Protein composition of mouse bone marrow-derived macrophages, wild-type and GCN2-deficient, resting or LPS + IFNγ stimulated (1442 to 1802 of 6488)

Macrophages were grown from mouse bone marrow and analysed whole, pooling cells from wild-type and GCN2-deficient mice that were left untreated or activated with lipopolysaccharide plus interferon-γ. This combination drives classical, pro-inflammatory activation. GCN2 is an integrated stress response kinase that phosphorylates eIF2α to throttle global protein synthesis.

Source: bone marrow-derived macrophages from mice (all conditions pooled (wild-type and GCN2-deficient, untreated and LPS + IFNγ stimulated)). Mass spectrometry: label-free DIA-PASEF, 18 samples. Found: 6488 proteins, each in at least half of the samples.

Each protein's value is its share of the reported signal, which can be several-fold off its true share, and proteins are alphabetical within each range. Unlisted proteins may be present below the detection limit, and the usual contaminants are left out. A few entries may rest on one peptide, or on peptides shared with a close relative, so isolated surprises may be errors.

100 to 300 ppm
* Acot2 – Acyl-coenzyme A thioesterase 2, mitochondrial [Q9QYR9]
* Adam17 – Disintegrin and metalloproteinase domain-containing protein 17 [J3QMF2]
* Adar – Double-stranded RNA-specific adenosine deaminase [Q99MU3]
* Arhgef1 – Rho guanine nucleotide exchange factor 1 [E9PUF7]
* Ass1 – Argininosuccinate synthase [P16460]
* Btf3 – Transcription factor BTF3 [Q64152]
* C3ar1 – C3a anaphylatoxin chemotactic receptor [O09047]
* Cars1 – Cysteine--tRNA ligase, cytoplasmic [Q9ER72]
* Casp8 – Caspase-8 [O89110]
* Cast – Calpastatin [P51125]
* Ccar1 – Cell division cycle and apoptosis regulator protein 1 [Q8CH18]
* Clint1 – Clathrin interactor 1 [Q99KN9]
* Ctbs – Di-N-acetylchitobiase [Q8R242]
* Ctsl – Procathepsin L [P06797]
* Cybc1 – Cytochrome b-245 chaperone 1 [Q3TYS2]
* Dek – Protein DEK [Q7TNV0]
* Dpm1 – Dolichol-phosphate mannosyltransferase subunit 1 [O70152]
* Dynll2 – Dynein light chain 2, cytoplasmic [Q9D0M5]
* Eif2a – Eukaryotic translation initiation factor 2A [Q8BJW6]
* Eif3m – Eukaryotic translation initiation factor 3 subunit M [Q99JX4]
* Glod4 – Glyoxalase domain-containing protein 4 [Q9CPV4]
* Grk2 – Beta-adrenergic receptor kinase 1 [Q99MK8]
* Ide – Insulin-degrading enzyme [Q8CGB9]
* Ier3ip1 – Immediate early response 3-interacting protein 1 [Q9CR20]
* Ipo4 – Importin-4 [Q8VI75]
* Ist1 – IST1 homolog [Q9CX00]
* Khdrbs1 – KH domain-containing, RNA-binding, signal transduction-associated protein 1 [Q60749]
* Lamtor3 – Ragulator complex protein LAMTOR3 [O88653]
* Larp1 – La-related protein 1 [Q6ZQ58]
* Luc7l2 – Putative RNA-binding protein Luc7-like 2 [Q7TNC4]
* Ndufs3 – NADH dehydrogenase [ubiquinone] iron-sulfur protein 3, mitochondrial [Q9DCT2]
* Nmes1 – Normal mucosa of esophagus-specific gene 1 protein [Q810Q5]
* Nomo1 – BOS complex subunit NOMO1 [Q6GQT9]
* Nrp2 – Neuropilin-2 [O35375]
* Nt5c – 5'(3')-deoxyribonucleotidase, cytosolic type [Q9JM14]
* Nt5c2 – Cytosolic purine 5'-nucleotidase [Q3V1L4]
* Oxsr1 – Serine/threonine-protein kinase OSR1 [Q6P9R2]
* Parp1 – Poly [ADP-ribose] polymerase [Q921K2]
* Pea15 – Astrocytic phosphoprotein PEA-15 [Q62048]
* Phf5a – PHD finger-like domain-containing protein 5A [P83870]
* Phf6 – PHD finger protein 6 [Q9D4J7]
* Ppa1 – Inorganic pyrophosphatase [Q9D819]
* Ppp2r2a – Serine/threonine-protein phosphatase 2A 55 kDa regulatory subunit B alpha isoform [Q6P1F6]
* Prps1 – Ribose-phosphate pyrophosphokinase 1 [Q9D7G0]
* Ptbp3 – Polypyrimidine tract-binding protein 3 [G3UXA6]
* Ptpn11 – Tyrosine-protein phosphatase non-receptor type 11 [P35235]
* Puf60 – Poly(U)-binding-splicing factor PUF60 [Q3UEB3]
* Rab4b – Ras-related protein Rab-4B [Q91ZR1]
* Rap2c – Ras-related protein Rap-2c [Q8BU31]
* Rbm14 – RNA-binding protein 14 [Q8C2Q3]
* Rbm39 – RNA-binding protein 39 [Q8VH51]
* Sdf2l1 – Stromal cell-derived factor 2-like protein 1 [Q9ESP1]
* Septin2 – Septin-2 [P42208]
* Sf3a1 – Splicing factor 3A subunit 1 [Q8K4Z5]
* Soat1 – Sterol O-acyltransferase 1 [Q61263]
* Stat6 – Signal transducer and transcription activator 6 [P52633]
* Tes – Testin [Q3ULB1]
* Tfrc – Transferrin receptor protein 1 [Q62351]
* Tspo – Translocator protein [P50637]
* Upp1 – Uridine phosphorylase 1 [P52624]

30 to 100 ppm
* Abhd14b – Protein ABHD14B [E9QN99]
* Acad9 – Complex I assembly factor ACAD9, mitochondrial [Q8JZN5]
* Acadsb – Short/branched chain specific acyl-CoA dehydrogenase, mitochondrial [Q9DBL1]
* Acot13 – Acyl-coenzyme A thioesterase 13 [Q9CQR4]
* Acox3 – Peroxisomal acyl-coenzyme A oxidase 3 [Q9EPL9]
* Acsl4 – Long-chain-fatty-acid--CoA ligase 4 [Q9QUJ7]
* Actl6a – Actin-like protein 6A [Q9Z2N8]
* Adss1 – Adenylosuccinate synthetase isozyme 1 [P28650]
* Agk – Acylglycerol kinase, mitochondrial [Q9ESW4]
* Aif1 – Allograft inflammatory factor 1 [O70200]
* Aldh16a1 – Aldehyde dehydrogenase family 16 member A1 [A0A1B0GSU0]
* Aldh18a1 – Delta-1-pyrroline-5-carboxylate synthase [Q9Z110]
* Aldh1b1 – Aldehyde dehydrogenase X, mitochondrial [Q9CZS1]
* Alg5 – Dolichyl-phosphate beta-glucosyltransferase [Q9DB25]
* Anp32e – Acidic leucine-rich nuclear phosphoprotein 32 family member E [E9PZF5]
* Ap1m1 – AP-1 complex subunit mu-1 [P35585]
* Apobr – Apolipoprotein B receptor [Q8VBT6]
* Arhgef7 – Rho guanine nucleotide exchange factor 7 [Q9ES28]
* Arpp19 – cAMP-regulated phosphoprotein 19 [P56212]
* Arrb2 – Beta-arrestin-2 [Q91YI4]
* Asap1 – Arf-GAP with SH3 domain, ANK repeat and PH domain-containing protein 1 [Q9QWY8]
* Atad1 – Outer mitochondrial transmembrane helix translocase [Q9D5T0]
* Atad3a – ATPase family AAA domain-containing protein 3A [Q925I1]
* Atl3 – Atlastin-3 [Q91YH5]
* Atp1a3 – Sodium/potassium-transporting ATPase subunit alpha-3 [Q6PIC6]
* Auh – Methylglutaconyl-CoA hydratase, mitochondrial [Q9JLZ3]
* Aup1 – Lipid droplet-regulating VLDL assembly factor AUP1 [P70295]
* Bles03 – UPF0696 protein C11orf68 homolog [Q8VD62]
* Bola2 – BolA-like protein 2 [Q8BGS2]
* Btf3l4 – Transcription factor BTF3 homolog 4 [Q9CQH7]
* Ca13 – Carbonic anhydrase 13 [Q9D6N1]
* Cacybp – Calcyclin-binding protein [Q9CXW3]
* Cad – Multifunctional protein CAD [B2RQC6]
* Ccdc22 – Coiled-coil domain-containing protein 22 [Q9JIG7]
* Ccdc93 – Coiled-coil domain-containing protein 93 [Q7TQK5]
* Cd44 – CD44 antigen [P15379]
* Cdc5l – Cell division cycle 5-like protein [Q6A068]
* Cdipt – CDP-diacylglycerol--inositol 3-phosphatidyltransferase [Q8VDP6]
* Cdyl – Chromodomain Y-like protein [Q9WTK2]
* Chchd3 – MICOS complex subunit Mic19 [Q9CRB9]
* Chmp1a – Charged multivesicular body protein 1a [Q921W0]
* Chmp3 – Charged multivesicular body protein 3 [Q9CQ10]
* Chordc1 – Cysteine and histidine-rich domain-containing protein 1 [Q9D1P4]
* Clcn7 – H(+)/Cl(-) exchange transporter 7 [O70496]
* Clec12a – C-type lectin domain family 12 member A [A0A0R4J0T2]
* Cln5 – Bis(monoacylglycero)phosphate synthase CLN5 [Q3UMW8]
* Commd3 – COMM domain-containing protein 3 [Q63829]
* Cope – Coatomer subunit epsilon [O89079]
* Cops2 – COP9 signalosome complex subunit 2 [P61202]
* Cryl1 – Lambda-crystallin homolog [Q99KP3]
* Csnk2a1 – Casein kinase II subunit alpha [Q60737]
* Ctnnd1 – Catenin delta-1 [P30999]
* Ctps2 – CTP synthase 2 [P70303]
* Cyb5b – Cytochrome b5 type B [Q9CQX2]
* Cyc1 – Cytochrome c1, heme protein, mitochondrial [Q9D0M3]
* Cyth4 – Cytohesin-4 [Q80YW0]
* Dazap1 – DAZ-associated protein 1 [Q9JII5]
* Dbnl – Drebrin-like protein [Q62418]
* Dck – Deoxycytidine kinase [P43346]
* Dcps – m7GpppX diphosphatase [Q9DAR7]
* Ddi2 – Protein DDI1 homolog 2 [A2ADY9]
* Ddx23 – RNA helicase [D3Z0M9]
* Ddx46 – Probable ATP-dependent RNA helicase DDX46 [Q569Z5]
* Degs1 – Sphingolipid delta(4)-desaturase DES1 [O09005]
* Denr – Density-regulated protein [Q9CQJ6]
* Dhrs4 – Dehydrogenase/reductase SDR family member 4 [Q99LB2]
* Dnajc3 – DnaJ homolog subfamily C member 3 [Q91YW3]
* Dock10 – Dedicator of cytokinesis protein 10 [Q8BZN6]
* Dok2 – Docking protein 2 [O70469]
* Dok3 – Docking protein 3 [Q9QZK7]
* Dpy30 – Protein dpy-30 homolog [Q99LT0]
* Drg1 – Developmentally-regulated GTP-binding protein 1 [P32233]
* Dusp3 – Dual specificity protein phosphatase 3 [Q9D7X3]
* Eif2ak2 – Interferon-induced, double-stranded RNA-activated protein kinase [Q03963]
* Eif3j1 – Eukaryotic translation initiation factor 3 subunit J-A [Q3UGC7]
* Eif5b – Eukaryotic translation initiation factor 5B [Q05D44]
* Emc1 – ER membrane protein complex subunit 1 [Q8C7X2]
* Eps15l1 – Epidermal growth factor receptor substrate 15-like 1 [Q60902]
* Ero1a – ERO1-like protein alpha [Q8R180]
* Faf1 – FAS-associated factor 1 [P54731]
* Fcho2 – F-BAR domain only protein 2 [Q3UQN2]
* Fkbp4 – Peptidyl-prolyl cis-trans isomerase FKBP4 [P30416]
* Frg1 – Protein FRG1 [P97376]
* Fyn – Tyrosine-protein kinase Fyn [P39688]
* G3bp1 – Ras GTPase-activating protein-binding protein 1 [P97855]
* Galm – Galactose mutarotase [Q8K157]
* Gamt – Guanidinoacetate N-methyltransferase [O35969]
* Gapvd1 – GTPase-activating protein and VPS9 domain-containing protein 1 [Q6PAR5]
* Gatd1 – Glutamine amidotransferase-like class 1 domain-containing protein 1 [Q8BFQ8]
* Gbp5 – Guanylate-binding protein 5 [Q8CFB4]
* Gcn1 – Stalled ribosome sensor GCN1 [E9PVA8]
* Gdi1 – Rab GDP dissociation inhibitor alpha [P50396]
* Gdpd1 – Lysophospholipase D GDPD1 [Q9CRY7]
* Glb1l – Beta-galactosidase-1-like protein [Q8VC60]
* Glg1 – Golgi apparatus protein 1 [Q61543]
* Gmppa – Mannose-1-phosphate guanylyltransferase regulatory subunit alpha [Q922H4]
* Gmps – GMP synthase [glutamine-hydrolyzing] [Q3THK7]
* Gnai3 – Guanine nucleotide-binding protein G(i) subunit alpha-3 [Q9DC51]
* Gpsm3 – G-protein-signaling modulator 3 [Q3U1Z5]
* Grn – Progranulin [P28798]
* Grpel1 – GrpE protein homolog 1, mitochondrial [Q99LP6]
* H1-0 – Histone H1.0 [P10922]
* H2-Ab1 – H-2 class II histocompatibility antigen, A beta chain [P14483]
* H2ac21 – Histone H2A type 2-B [Q64522]
* Hcfc1 – Host cell factor 1 [Q61191]
* Hgs – Hepatocyte growth factor-regulated tyrosine kinase substrate [Q99LI8]
* Hmbs – Porphobilinogen deaminase [P22907]
* Hmox2 – Heme oxygenase 2 [O70252]
* Hnrnpa0 – Heterogeneous nuclear ribonucleoprotein A0 [Q9CX86]
* Hs1bp3 – HCLS1-binding protein 3 [Q3TC93]
* Hsph1 – Heat shock protein 105 kDa [Q61699]
* Htatip2 – Protein HTATIP2 [Q9Z2G9]
* Htra2 – Serine protease HTRA2, mitochondrial [Q9JIY5]
* Iah1 – Isoamyl acetate-hydrolyzing esterase 1 homolog [Q9DB29]
* Idh3g – Isocitrate dehydrogenase [NAD] subunit gamma 1, mitochondrial [P70404]
* Ifit1bl1 – Interferon-induced protein with tetratricpeptide repeats 1B-like 1 [E9PXF7]
* Ikbkb – I-kappa-B kinase [A0A0R4J0T4]
* Il1rn – Interleukin-1 receptor antagonist protein [P25085]
* Ilf3 – Interleukin enhancer-binding factor 3 [Q9Z1X4]
* Ipo7 – Importin-7 [Q9EPL8]
* Ipo9 – Importin-9 [Q91YE6]
* Irak2 – Interleukin-1 receptor-associated kinase-like 2 [Q8CFA1]
* Irf5 – Interferon regulatory factor 5 [P56477]
* Isyna1 – Inositol-3-phosphate synthase 1 [Q9JHU9]
* Itga5 – Integrin alpha-5 [P11688]
* Itga6 – Integrin alpha-6 [Q61739]
* Itsn1 – Intersectin-1 [Q9Z0R4]
* Lamtor4 – Ragulator complex protein LAMTOR4 [Q8CF66]
* Lcp2 – Lymphocyte cytosolic protein 2 [Q60787]
* Letm1 – Mitochondrial proton/calcium exchanger protein [Q9Z2I0]
* Lmf2 – Lipase maturation factor 2 [Q8C3X8]
* Lonp1 – Lon protease homolog, mitochondrial [Q8CGK3]
* Lsm3 – U6 snRNA-associated Sm-like protein LSm3 [P62311]
* Lsm4 – U6 snRNA-associated Sm-like protein LSm4 [Q9QXA5]
* Lsm7 – U6 snRNA-associated Sm-like protein LSm7 [Q9CQQ8]
* Lsm8 – U6 snRNA-associated Sm-like protein LSm8 [Q6ZWM4]
* Lyn – Tyrosine-protein kinase Lyn [P25911]
* Magt1 – Dolichyl-diphosphooligosaccharide--protein glycosyltransferase subunit MAGT1 [Q9CQY5]
* Map1lc3b – Microtubule-associated protein 1 light chain 3 beta [Q9CQV6]
* Map2k3 – Dual specificity mitogen-activated protein kinase kinase 3 [O09110]
* Mapkapk3 – MAP kinase-activated protein kinase 3 [Q3UMW7]
* Mapre2 – Microtubule-associated protein RP/EB family member 2 [E9Q6X0]
* Mapre3 – Microtubule-associated protein RP/EB family member 3 [Q6PER3]
* Marcksl1 – MARCKS-related protein [P28667]
* Matr3 – Matrin-3 [Q8K310]
* Mbnl1 – Muscleblind-like protein 1 [Q9JKP5]
* Mcm5 – DNA replication licensing factor MCM5 [P49718]
* Mcm7 – DNA replication licensing factor MCM7 [Q61881]
* Mcts1 – Malignant T-cell-amplified sequence 1 [Q9DB27]
* Mgat2 – Alpha-1,6-mannosyl-glycoprotein 2-beta-N-acetylglucosaminyltransferase [Q921V5]
* Mndal – Myeloid cell nuclear differentiation antigen-like protein [D0QMC3]
* Mob4 – MOB-like protein phocein [Q6PEB6]
* Mon1a – Vacuolar fusion protein MON1 homolog A [Q6PDG8]
* Mpdu1 – Mannose-P-dolichol utilization defect 1 protein [Q9R0Q9]
* Mroh1 – Maestro heat-like repeat-containing protein family member 1 [E0CZ22]
* Mrpl12 – Large ribosomal subunit protein bL12m [Q9DB15]
* Msra – Mitochondrial peptide methionine sulfoxide reductase [Q9D6Y7]
* Mta2 – Metastasis-associated protein MTA2 [Q9R190]
* Myo18a – Unconventional myosin-XVIIIa [Q9JMH9]
* Myo9b – Unconventional myosin-IXb [A0A1D5RLD1]
* Nasp – Nuclear autoantigenic sperm protein [Q99MD9]
* Ndufa9 – NADH dehydrogenase [ubiquinone] 1 alpha subcomplex subunit 9, mitochondrial [Q9DC69]
* Ndufab1 – Acyl carrier protein, mitochondrial [Q9CR21]
* Ndufb2 – NADH dehydrogenase [ubiquinone] 1 beta subcomplex subunit 2, mitochondrial [Q9CPU2]
* Ndufb3 – NADH dehydrogenase [ubiquinone] 1 beta subcomplex subunit 3 [Q9CQZ6]
* Ndufb8 – NADH dehydrogenase [ubiquinone] 1 beta subcomplex subunit 8, mitochondrial [Q9D6J5]
* Ndufs5 – NADH dehydrogenase [ubiquinone] iron-sulfur protein 5 [Q99LY9]
* Ndufs7 – NADH dehydrogenase [ubiquinone] iron-sulfur protein 7, mitochondrial [Q9DC70]
* Ndufs8 – NADH dehydrogenase [ubiquinone] iron-sulfur protein 8, mitochondrial [Q8K3J1]
* Ndufv2 – NADH dehydrogenase [ubiquinone] flavoprotein 2, mitochondrial [Q9D6J6]
* Neu1 – Sialidase-1 [O35657]
* Nhlrc3 – NHL repeat-containing protein 3 [Q8CCH2]
* Nme3 – Nucleoside diphosphate kinase 3 [Q9WV85]
* Nop56 – Nucleolar protein 56 [Q9D6Z1]
* Nploc4 – Nuclear protein localization protein 4 homolog [P60670]
* Nptn – Neuroplastin [P97300]
* Nrdc – Nardilysin [Q8BHG1]
* Nrp1 – Neuropilin-1 [P97333]
* Numa1 – Nuclear mitotic apparatus protein 1 [E9Q7G0]
* Numb – Protein numb homolog [Q9QZS3]
* Oasl2 – 2'-5'-oligoadenylate synthase-like protein 2 [Q9Z2F2]
* Otulinl – Inactive ubiquitin thioesterase OTULINL [Q3TVP5]
* Parp3 – Protein mono-ADP-ribosyltransferase PARP3 [Q3ULW8]
* Pcca – Propionyl-CoA carboxylase alpha chain, mitochondrial [Q91ZA3]
* Pdxdc1 – Pyridoxal-dependent decarboxylase domain-containing protein 1 [Q99K01]
* Pin4 – Peptidyl-prolyl cis-trans isomerase NIMA-interacting 4 [Q9CWW6]
* Pip4k2a – Phosphatidylinositol 5-phosphate 4-kinase type-2 alpha [O70172]
* Pirb – Paired immunoglobulin-like receptor B [P97484]
* Pitpnb – Phosphatidylinositol transfer protein beta isoform [P53811]
* Plac8 – Placenta-specific gene 8 protein [Q9JI48]
* Plcb3 – 1-phosphatidylinositol 4,5-bisphosphate phosphodiesterase beta-3 [P51432]
* Plch1 – 1-phosphatidylinositol 4,5-bisphosphate phosphodiesterase eta-1 [Q4KWH5]
* Ppid – Peptidyl-prolyl cis-trans isomerase D [Q9CR16]
* Ppp1r18 – Phostensin [Q8BQ30]
* Ppp1r7 – Protein phosphatase 1 regulatory subunit 7 [Q3UM45]
* Ppp3ca – Protein phosphatase 3 catalytic subunit alpha [P63328]
* Ppt2 – Lysosomal thioesterase PPT2 [O35448]
* Prkcb – Protein kinase C beta type [P68404]
* Prrc1 – Protein PRRC1 [Q3UPH1]
* Prrc2c – Protein PRRC2C [Q3TLH4]
* Psmd9 – 26S proteasome non-ATPase regulatory subunit 9 [Q9CR00]
* Psme3 – Proteasome activator complex subunit 3 [P61290]
* Ptpra – Receptor-type tyrosine-protein phosphatase alpha [Q91V35]
* Ptprj – Receptor-type tyrosine-protein phosphatase eta [Q64455]
* Q91V76 – Ester hydrolase C11orf54 homolog
* Rab2a – Ras-related protein Rab-2A [P53994]
* Rab3gap1 – Rab3 GTPase-activating protein catalytic subunit [Q80UJ7]
* Rab5b – Ras-related protein Rab-5B [P61021]
* Ranbp2 – E3 SUMO-protein ligase RanBP2 [Q9ERU9]
* Rbbp4 – Histone-binding protein RBBP4 [Q60972]
* Rbm8a – RNA-binding protein 8A [Q9CWZ3]
* Rbpj – Recombining-binding protein suppressor of hairless [A0A0J9YTV5]
* Rbx1 – E3 ubiquitin-protein ligase RBX1 [P62878]
* Rexo2 – Oligoribonuclease, mitochondrial [Q9D8S4]
* Rheb – GTP-binding protein Rheb [Q921J2]
* Rpl39 – Large ribosomal subunit protein eL39 [P62892]
* Rps27 – Small ribosomal subunit protein eS27 [Q6ZWU9]
* Rsad2 – S-adenosylmethionine-dependent nucleotide dehydratase RSAD2 [Q8CBB9]
* Rufy3 – Protein RUFY3 [Q9D394]
* Sacm1l – Phosphatidylinositol-3-phosphatase SAC1 [Q9EP69]
* Sae1 – SUMO-activating enzyme subunit 1 [Q9R1T2]
* Sart3 – Spliceosome associated factor 3, U4/U6 recycling protein [Q9JLI8]
* Scarb2 – Lysosome membrane protein 2 [O35114]
* Sec23ip – SEC23-interacting protein [G3X928]
* Sec24b – Sec24-related gene family, member B (S. cerevisiae) [Q80ZX0]
* Sec24c – Sec24-related gene family, member C (S. cerevisiae) [G3X972]
* Septin8 – Septin-8 [Q8CHH9]
* Sf1 – Splicing factor 1 [Q64213]
* Sfxn1 – Sideroflexin-1 [Q99JR1]
* Sh3pxd2a – SH3 and PX domain-containing protein 2A [O89032]
* Sh3pxd2b – SH3 and PX domain-containing protein 2B [A2AAY5]
* Sipa1 – Signal-induced proliferation-associated protein 1 [E9Q0Y4]
* Skp1 – S-phase kinase-associated protein 1 [Q9WTX5]
* Slc1a7 – Excitatory amino acid transporter 5 [Q8JZR4]
* Slc25a10 – Mitochondrial dicarboxylate carrier [Q9QZD8]
* Slc25a20 – Mitochondrial carnitine/acylcarnitine carrier protein [Q9Z2Z6]
* Smap2 – Stromal membrane-associated protein 2 [Q7TN29]
* Smarca4 – SWI/SNF-related matrix-associated actin-dependent regulator of chromatin subfamily A member 4 [Q3TKT4]
* Smc1a – Structural maintenance of chromosomes protein 1A [Q9CU62]
* Smu1 – WD40 repeat-containing protein SMU1 [Q3UKJ7]
* Snap29 – Synaptosomal-associated protein 29 [Q9ERB0]
* Snrpe – Small nuclear ribonucleoprotein E [P62305]
* Snrpg – Small nuclear ribonucleoprotein G [P62309]
* Snx17 – Sorting nexin-17 [Q8BVL3]
* Snx27 – Sorting nexin-27 [Q3UHD6]
* Snx8 – Sorting nexin-8 [Q8CFD4]
* Son – Protein SON [H9KV00]
* Spcs2 – Signal peptidase complex subunit 2 [Q9CYN2]
* Srgap2 – SLIT-ROBO Rho GTPase-activating protein 2 [Q91Z67]
* Srp68 – Signal recognition particle subunit SRP68 [Q8BMA6]
* Stap1 – Signal-transducing adaptor protein 1 [Q9JM90]
* Stxbp3 – Syntaxin-binding protein 3 [Q60770]
* Suclg1 – Succinate--CoA ligase [ADP/GDP-forming] subunit alpha, mitochondrial [Q9WUM5]
* Suclg2 – Succinate--CoA ligase [GDP-forming] subunit beta, mitochondrial [Q9Z2I8]
* Sumo1 – Small ubiquitin-related modifier 1 [P63166]
* Supt16h – FACT complex subunit SPT16 [Q920B9]
* Swap70 – Switch-associated protein 70 [Q6A028]
* Tcea1 – Transcription elongation factor A protein 1 [P10711]
* Tcerg1 – Transcription elongation regulator 1 [Q8CGF7]
* Tfg – TFG protein [Q9Z1A1]
* Themis2 – Protein THEMIS2 [Q91YX0]
* Tial1 – Nucleolysin TIAR [Q921W2]
* Tlr9 – Toll-like receptor 9 [Q9EQU3]
* Tm9sf3 – Transmembrane 9 superfamily member 3 [Q9ET30]
* Tmem33 – Transmembrane protein 33 [Q9CR67]
* Tnfaip2 – Tumor necrosis factor alpha-induced protein 2 [Q61333]
* Tnpo1 – Transportin-1 [Q8BFY9]
* Tom1 – Target of Myb1 membrane trafficking protein [O88746]
* Top2b – DNA topoisomerase 2-beta [Q64511]
* Tor3a – Torsin-3A [Q9ER38]
* Tpd52l2 – Tumor protein D54 [Q9CYZ2]
* Tra2b – Transformer-2 protein homolog beta [P62996]
* Tram1 – Translocating chain-associated membrane protein 1 [Q91V04]
* Trappc2l – Trafficking protein particle complex subunit 2-like protein [Q9JME7]
* Trappc5 – Trafficking protein particle complex subunit 5 [Q9CQA1]
* Tubb3 – Tubulin beta-3 chain [Q9ERD7]
* U2surp – U2 snRNP-associated SURP motif-containing protein [Q6NV83]
* Ubtf – Nucleolar transcription factor 1 [A2AWT5]
* Uchl1 – Ubiquitin carboxyl-terminal hydrolase isozyme L1 [Q9R0P9]
* Upf1 – Regulator of nonsense transcripts 1 [Q9EPU0]
* Usp4 – Ubiquitin carboxyl-terminal hydrolase 4 [P35123]
* Vac14 – Protein VAC14 homolog [Q80WQ2]
* Vamp7 – Vesicle-associated membrane protein 7 [P70280]
* Vamp8 – Vesicle-associated membrane protein 8 [O70404]
* Vapb – Vesicle-associated membrane protein-associated protein B [Q9QY76]
* Vasp – Vasodilator-stimulated phosphoprotein [P70460]
* Vps11 – Vacuolar protein sorting-associated protein 11 homolog [Q91W86]
* Vps16 – Vacuolar protein sorting-associated protein 16 homolog [G3X8X7]
* Vps18 – Vacuolar protein sorting-associated protein 18 homolog [Q8R307]
* Vps25 – Vacuolar protein-sorting-associated protein 25 [Q9CQ80]
* Vps39 – Vam6/Vps39-like protein [Q8R5L3]
* Vps4a – Vacuolar protein sorting-associated protein 4A [Q8VEJ9]
* Vrk1 – Serine/threonine-protein kinase VRK1 [Q80X41]
* Wbp2 – WW domain-binding protein 2 [P97765]
* Wnk1 – Serine/threonine-protein kinase WNK1 [P83741]
* Xpnpep1 – Xaa-Pro aminopeptidase 1 [Q3UE92]
* Xpnpep3 – Xaa-Pro aminopeptidase 3 [B7ZMP1]
* Ykt6 – Synaptobrevin homolog YKT6 [Q9CQW1]
* Yme1l1 – ATP-dependent zinc metalloprotease YME1L1 [O88967]
* Zmpste24 – CAAX prenyl protease 1 homolog [Q80W54]
* Znf207 – BUB3-interacting and GLEBS motif-containing protein ZNF207 [Q9JMD0]